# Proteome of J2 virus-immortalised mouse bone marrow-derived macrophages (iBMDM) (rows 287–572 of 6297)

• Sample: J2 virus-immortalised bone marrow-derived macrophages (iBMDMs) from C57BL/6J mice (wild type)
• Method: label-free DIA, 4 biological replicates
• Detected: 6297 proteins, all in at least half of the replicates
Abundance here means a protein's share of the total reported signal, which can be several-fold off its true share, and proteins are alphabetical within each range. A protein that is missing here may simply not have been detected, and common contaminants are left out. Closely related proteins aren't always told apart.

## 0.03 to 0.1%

| gene | protein |
| --- | --- |
| Abcf1 | ATP-binding cassette sub-family F member 1 |
| Acaa1a | 3-ketoacyl-CoA thiolase A, peroxisomal |
| Acat1 | Acetyl-CoA acetyltransferase, mitochondrial |
| Actr2 | Actin-related protein 2 |
| Actr3 | Actin-related protein 3 |
| Acy1 | Aminoacylase-1 |
| Adh5 | Alcohol dehydrogenase class-3 |
| Adi1 | Acireductone dioxygenase |
| Ahsa1 | Activator of 90 kDa heat shock protein ATPase homolog 1 |
| Akr1e2 | 1,5-anhydro-D-fructose reductase |
| Aldh18a1 | Delta-1-pyrroline-5-carboxylate synthase |
| Aldh9a1 | 4-trimethylaminobutyraldehyde dehydrogenase |
| Aldoc | Fructose-bisphosphate aldolase C |
| Anp32e | Acidic leucine-rich nuclear phosphoprotein 32 family member E |
| Anpep | Aminopeptidase N |
| Anxa2 | Annexin A2 |
| Anxa4 | Annexin A4 |
| Api5 | Apoptosis inhibitor 5 |
| Aprt | Adenine phosphoribosyltransferase |
| Arhgdib | Rho GDP-dissociation inhibitor 2 |
| Arl8b | ADP-ribosylation factor-like protein 8B |
| Arpc1b | Actin-related protein 2/3 complex subunit 1B |
| Arpc2 | Actin-related protein 2/3 complex subunit 2 |
| Arpc5 | Actin-related protein 2/3 complex subunit 5 |
| Asns | Asparagine synthetase [glutamine-hydrolyzing] |
| Atox1 | Copper transport protein ATOX1 |
| Atp1a1 | Sodium/potassium-transporting ATPase subunit alpha-1 |
| Atp4a/Atp1a3/Atp1a1 | Potassium-transporting ATPase alpha chain 1 |
| Atp5f1e | ATP synthase F(1) complex subunit epsilon, mitochondrial |
| Atp5mf | ATP synthase F(0) complex subunit f, mitochondrial |
| Atp5pb | ATP synthase peripheral stalk subunit b, mitochondrial |
| Atp5pd | ATP synthase peripheral stalk subunit d, mitochondrial |
| Atp5po | ATP synthase peripheral stalk subunit OSCP, mitochondrial |
| Atp6v1e1 | V-type proton ATPase subunit E 1 |
| Atp6v1g1 | V-type proton ATPase subunit G 1 |
| B2m | Beta-2-microglobulin |
| Bsg | Basigin |
| Btf3 | Transcription factor BTF3 |
| Cacybp | Calcyclin-binding protein |
| Canx | Calnexin |
| Cap1 | Adenylyl cyclase-associated protein 1 |
| Caprin1 | Caprin-1 |
| Capza2 | F-actin-capping protein subunit alpha-2 |
| Capzb | F-actin-capping protein subunit beta |
| Cct6a | T-complex protein 1 subunit zeta |
| Cct7 | T-complex protein 1 subunit eta |
| Cdc42 | Cell division control protein 42 homolog |
| Cdv3 | Protein CDV3 |
| Chmp4b | Charged multivesicular body protein 4b |
| Clic1 | Chloride intracellular channel protein 1 |
| Clta | Clathrin light chain A |
| Cmpk1 | UMP-CMP kinase |
| Cnbp | CCHC-type zinc finger nucleic acid binding protein |
| Cndp2 | Cytosolic non-specific dipeptidase |
| Coro1c | Coronin-1C |
| Cox5a | Cytochrome c oxidase subunit 5A, mitochondrial |
| Cox6b1 | Cytochrome c oxidase subunit 6B1 |
| Cse1l | Exportin-2 |
| Cstb | Cystatin-B |
| Ctsb | Cathepsin B |
| Ctss | Cathepsin S |
| Cyc1 | Cytochrome c1, heme protein, mitochondrial |
| Cycs | Cytochrome c, somatic |
| Dars1 | Aspartate--tRNA ligase, cytoplasmic |
| Dazap1 | DAZ-associated protein 1 |
| Ddost | Dolichyl-diphosphooligosaccharide--protein glycosyltransferase 48 kDa subunit |
| Ddx21 | Nucleolar RNA helicase 2 |
| Ddx39b | Spliceosome RNA helicase Ddx39b |
| Ddx3x | ATP-dependent RNA helicase DDX3X |
| Ddx5 | Probable ATP-dependent RNA helicase DDX5 |
| Dhx15 | ATP-dependent RNA helicase DHX15 |
| Dhx9 | ATP-dependent RNA helicase A |
| Dlat | Dihydrolipoyllysine-residue acetyltransferase component of pyruvate dehydrogenase complex, mitochondrial |
| Dpysl2 | Dihydropyrimidinase-related protein 2 |
| Eif1a/Eif1ax | Eukaryotic translation initiation factor 1A |
| Eif2s2 | Eukaryotic translation initiation factor 2 subunit 2 |
| Eif2s3x/Eif2s3y | Eukaryotic translation initiation factor 2 subunit 3, X-linked |
| Eif3a | Eukaryotic translation initiation factor 3 subunit A |
| Eif3b | Eukaryotic translation initiation factor 3 subunit B |
| Eif3c | Eukaryotic translation initiation factor 3 subunit C |
| Eif3e | Eukaryotic translation initiation factor 3 subunit E |
| Eif3h | Eukaryotic translation initiation factor 3 subunit H |
| Eif3i | Eukaryotic translation initiation factor 3 subunit I |
| Eif3k | Eukaryotic translation initiation factor 3 subunit K |
| Eif4a3 | Eukaryotic initiation factor 4A-III |
| Eif4e | Eukaryotic translation initiation factor 4E |
| Eif4g1 | Eukaryotic translation initiation factor 4 gamma 1 |
| Eif4h | Eukaryotic translation initiation factor 4H |
| Elavl1 | ELAV-like protein 1 |
| Eprs1 | Bifunctional glutamate/proline--tRNA ligase |
| Esd | S-formylglutathione hydrolase |
| Etf1 | Eukaryotic peptide chain release factor subunit 1 |
| Etfa | Electron transfer flavoprotein subunit alpha, mitochondrial |
| Etfb | Electron transfer flavoprotein subunit beta |
| Ewsr1 | RNA-binding protein EWS |
| Fbl | rRNA 2'-O-methyltransferase fibrillarin |
| Fdps | Farnesyl pyrophosphate synthase |
| Fh | Fumarate hydratase, mitochondrial |
| Fkbp2 | Peptidyl-prolyl cis-trans isomerase FKBP2 |
| Fkbp3 | Peptidyl-prolyl cis-trans isomerase FKBP3 |
| Fkbp4 | Peptidyl-prolyl cis-trans isomerase FKBP4 |
| Flna | Filamin-A |
| Ftl1 | Ferritin light chain 1 |
| G3bp1 | Ras GTPase-activating protein-binding protein 1 |
| G6pdx | Glucose-6-phosphate 1-dehydrogenase X |
| Gars1 | Glycine--tRNA ligase |
| Gart | Trifunctional purine biosynthetic protein adenosine-3 |
| Gdi2 | Rab GDP dissociation inhibitor beta |
| Glrx3 | Glutaredoxin-3 |
| Glud1 | Glutamate dehydrogenase 1, mitochondrial |
| Gnb2 | Guanine nucleotide-binding protein G(I)/G(S)/G(T) subunit beta-2 |
| Got1 | Aspartate aminotransferase, cytoplasmic |
| Grpel1 | GrpE protein homolog 1, mitochondrial |
| Gspt1 | Eukaryotic peptide chain release factor GTP-binding subunit ERF3A |
| Gstp1 | Glutathione S-transferase P 1 |
| Gyg1 | Glycogenin-1 |
| H1-4 | Histone H1.4 |
| H2ac4/H2ac6/H2ac7/… | Histone H2A type 1-B |
| Hadhb | Trifunctional enzyme subunit beta, mitochondrial |
| Hmgcl | Hydroxymethylglutaryl-CoA lyase, mitochondrial |
| Hsd17b10 | 3-hydroxyacyl-CoA dehydrogenase type-2 |
| Hsd17b12 | Very-long-chain 3-oxoacyl-CoA reductase |
| Hspa4 | Heat shock 70 kDa protein 4 |
| Hsph1 | Heat shock protein 105 kDa |
| Hyou1 | Hypoxia up-regulated protein 1 |
| Iars1 | Isoleucine--tRNA ligase, cytoplasmic |
| Idh2 | Isocitrate dehydrogenase [NADP], mitochondrial |
| Idh3g | Isocitrate dehydrogenase [NAD] subunit gamma 1, mitochondrial |
| Immt | MICOS complex subunit Mic60 |
| Isyna1 | Inositol-3-phosphate synthase 1 |
| Khsrp | Far upstream element-binding protein 2 |
| Kpnb1 | Importin subunit beta-1 |
| Lamp1 | Lysosome-associated membrane glycoprotein 1 |
| Lap3 | Cytosol aminopeptidase |
| Lars1 | Leucine--tRNA ligase, cytoplasmic |
| Lasp1 | LIM and SH3 domain protein 1 |
| Lmnb1 | Lamin-B1 |
| Mapre1 | Microtubule-associated protein RP/EB family member 1 |
| Mtap | S-methyl-5'-thioadenosine phosphorylase |
| Mtdh | Protein LYRIC |
| Mthfd1 | C-1-tetrahydrofolate synthase, cytoplasmic |
| Mthfd1l | Monofunctional C1-tetrahydrofolate synthase, mitochondrial |
| Myh9 | Myosin-9 |
| Myl1 | Myosin light chain 1/3, skeletal muscle isoform |
| Myl12b | Myosin regulatory light chain 12B |
| Myl6 | Myosin light polypeptide 6 |
| Naca | Nascent polypeptide-associated complex subunit alpha, muscle-specific form |
| Nap1l1 | Nucleosome assembly protein 1-like 1 |
| Nars1 | Asparagine--tRNA ligase, cytoplasmic |
| Nasp | Nuclear autoantigenic sperm protein |
| Ndufa4 | Cytochrome c oxidase subunit NDUFA4 |
| Ndufa7 | NADH dehydrogenase [ubiquinone] 1 alpha subcomplex subunit 7 |
| Nifk | MKI67 FHA domain-interacting nucleolar phosphoprotein |
| Nme1 | Nucleoside diphosphate kinase A |
| Nolc1 | Nucleolar and coiled-body phosphoprotein 1 |
| Nono | Non-POU domain-containing octamer-binding protein |
| Npc2 | NPC intracellular cholesterol transporter 2 |
| Npm3 | Nucleoplasmin-3 |
| Nsfl1c | NSFL1 cofactor p47 |
| Oat | Ornithine aminotransferase, mitochondrial |
| Ola1 | Obg-like ATPase 1 |
| Pck2 | Phosphoenolpyruvate carboxykinase [GTP], mitochondrial |
| Pdia4 | Protein disulfide-isomerase A4 |
| Pdxk | Pyridoxal kinase |
| Pgls | 6-phosphogluconolactonase |
| Pgm1 | Phosphoglucomutase-1 |
| Por | NADPH--cytochrome P450 reductase |
| Ppa1 | Inorganic pyrophosphatase |
| Ppib | Peptidyl-prolyl cis-trans isomerase B |
| Ppid | Peptidyl-prolyl cis-trans isomerase D |
| Ppp2r1a | Serine/threonine-protein phosphatase 2A 65 kDa regulatory subunit A alpha isoform |
| Prdx3 | Thioredoxin-dependent peroxide reductase, mitochondrial |
| Prdx6 | Peroxiredoxin-6 |
| Prep | Prolyl endopeptidase |
| Prkcsh | Glucosidase 2 subunit beta |
| Psma2 | Proteasome subunit alpha type-2 |
| Psma5 | Proteasome subunit alpha type-5 |
| Psma6 | Proteasome subunit alpha type-6 |
| Psma7 | Proteasome subunit alpha type-7 |
| Psmb1 | Proteasome subunit beta type-1 |
| Psmb2 | Proteasome subunit beta type-2 |
| Psmb4 | Proteasome subunit beta type-4 |
| Psmb6 | Proteasome subunit beta type-6 |
| Psmb7 | Proteasome subunit beta type-7 |
| Psmc3 | 26S proteasome regulatory subunit 6A |
| Psmc6 | 26S proteasome regulatory subunit 10B |
| Psme1 | Proteasome activator complex subunit 1 |
| Ptbp2 | Polypyrimidine tract-binding protein 2 |
| Ptpn6 | Tyrosine-protein phosphatase non-receptor type 6 |
| Rab11b/Rab11a | Ras-related protein Rab-11B |
| Rab14 | Ras-related protein Rab-14 |
| Rac1 | Ras-related C3 botulinum toxin substrate 1 |
| Rac2 | Ras-related C3 botulinum toxin substrate 2 |
| Raly | RNA-binding protein Raly |
| Rars1 | Arginine--tRNA ligase, cytoplasmic |
| Rbbp4/Rbbp7 | Histone-binding protein RBBP4 |
| Rbm14 | RNA-binding protein 14 |
| Rbm39 | RNA-binding protein 39 |
| Rbm8a | RNA-binding protein 8A |
| Rbmxl1/Rbmx | RNA binding motif protein, X-linked-like-1 |
| Rcc2 | Protein RCC2 |
| Rpl36a | Large ribosomal subunit protein eL42 |
| Rpl37a | Large ribosomal subunit protein eL43 |
| Rplp0 | Large ribosomal subunit protein uL10 |
| Rpn1 | Dolichyl-diphosphooligosaccharide--protein glycosyltransferase subunit 1 |
| Rps17 | Small ribosomal subunit protein eS17 |
| Rps24 | Small ribosomal subunit protein eS24 |
| Rps27l | Small ribosomal subunit protein eS27-like |
| Rrbp1 | Ribosome-binding protein 1 |
| Rsl1d1 | Ribosomal L1 domain-containing protein 1 |
| Rtcb | RNA-splicing ligase RtcB homolog |
| Ruvbl1 | RuvB-like 1 |
| Ruvbl2 | RuvB-like 2 |
| S100a4 | Protein S100-A4 |
| Sap18 | Histone deacetylase complex subunit SAP18 |
| Sarnp | SAP domain-containing ribonucleoprotein |
| Sars1 | Serine--tRNA ligase, cytoplasmic |
| Sdhb | Succinate dehydrogenase [ubiquinone] iron-sulfur subunit, mitochondrial |
| Sec61b | Protein transport protein Sec61 subunit beta |
| Serpinb6 | Serpin B6 |
| Sf1 | Splicing factor 1 |
| Sfxn1 | Sideroflexin-1 |
| Sgpl1 | Sphingosine-1-phosphate lyase 1 |
| Sh3bgrl | Adapter Sh3bgrl |
| Slc3a2 | Amino acid transporter heavy chain SLC3A2 |
| Snd1 | Staphylococcal nuclease domain-containing protein 1 |
| Snrpb | Small nuclear ribonucleoprotein-associated protein B |
| Snrpd1 | Small nuclear ribonucleoprotein Sm D1 |
| Snrpd2 | Small nuclear ribonucleoprotein Sm D2 |
| Snrpd3 | Small nuclear ribonucleoprotein Sm D3 |
| Snu13 | NHP2-like protein 1 |
| Snx3 | Sorting nexin-3 |
| Sod2 | Superoxide dismutase [Mn], mitochondrial |
| Sord | Sorbitol dehydrogenase |
| Spcs2 | Signal peptidase complex subunit 2 |
| Spr | Sepiapterin reductase |
| Srrt | Serrate RNA effector molecule homolog |
| Ssr1 | Translocon-associated protein subunit alpha |
| Stmn2 | Stathmin-2 |
| Sumo2/Sumo3 | Small ubiquitin-related modifier 2 |
| Supt16h | FACT complex subunit SPT16 |
| Syncrip | Heterogeneous nuclear ribonucleoprotein Q |
| Tgm2 | Protein-glutamine gamma-glutamyltransferase 2 |
| Tmed9 | Transmembrane emp24 domain-containing protein 9 |
| Tpp1 | Tripeptidyl-peptidase 1 |
| Tpp2 | Tripeptidyl-peptidase 2 |
| Tra2b | Transformer-2 protein homolog beta |
| Txn | Thioredoxin |
| Txnl1 | Thioredoxin-like protein 1 |
| Uap1l1 | UDP-N-acetylhexosamine pyrophosphorylase-like protein 1 |
| Uba1 | Ubiquitin-like modifier-activating enzyme 1 |
| Ube2l3 | Ubiquitin-conjugating enzyme E2 L3 |
| Ube2n | Ubiquitin-conjugating enzyme E2 N |
| Ube2v1/Ube2v2 | Ubiquitin-conjugating enzyme E2 variant 1 |
| Uqcrc1 | Cytochrome b-c1 complex subunit 1, mitochondrial |
| Uqcrc2 | Cytochrome b-c1 complex subunit 2, mitochondrial |
| Uqcrq | Cytochrome b-c1 complex subunit 8 |
| Usp14 | Ubiquitin carboxyl-terminal hydrolase 14 |
| Vapa | Vesicle-associated membrane protein-associated protein A |
| Vars1 | Valine--tRNA ligase |
| Vdac1 | Non-selective voltage-gated ion channel VDAC1 |
| Vdac3 | Non-selective voltage-gated ion channel VDAC3 |
| Vps26a | Vacuolar protein sorting-associated protein 26A |
| Vps35 | Vacuolar protein sorting-associated protein 35 |
| Wdr1 | WD repeat-containing protein 1 |
| Wipf1 | WAS/WASL-interacting protein family member 1 |
| Yars1 | Tyrosine--tRNA ligase, cytoplasmic |
| Ybx1 | Y-box-binding protein 1 |
| Ywhaq | 14-3-3 protein theta |

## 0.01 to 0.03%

| gene | name |
| --- | --- |
| Anp32a | Acidic leucine-rich nuclear phosphoprotein 32 family member A |
| Bcat2 | Branched-chain-amino-acid aminotransferase, mitochondrial |
| Cad | Multifunctional protein CAD |
| Cdc37 | Hsp90 co-chaperone Cdc37 |
| Ckb | Creatine kinase B-type |
| Cyba | Cytochrome b-245 light chain |
| Hnrnph1 | Heterogeneous nuclear ribonucleoprotein H |
| Mri1 | Methylthioribose-1-phosphate isomerase |
| Ndufs1 | NADH-ubiquinone oxidoreductase 75 kDa subunit, mitochondrial |
| Ndufs3 | NADH dehydrogenase [ubiquinone] iron-sulfur protein 3, mitochondrial |
| Psmd8 | 26S proteasome non-ATPase regulatory subunit 8 |
| Qdpr | Dihydropteridine reductase |
| Rab5c | Ras-related protein Rab-5C |
| Shmt1 | Serine hydroxymethyltransferase, cytosolic |
| Snrpa1 | U2 small nuclear ribonucleoprotein A' |
| Tubb6 | Tubulin beta-6 chain |
| Ube2i | SUMO-conjugating enzyme UBC9 |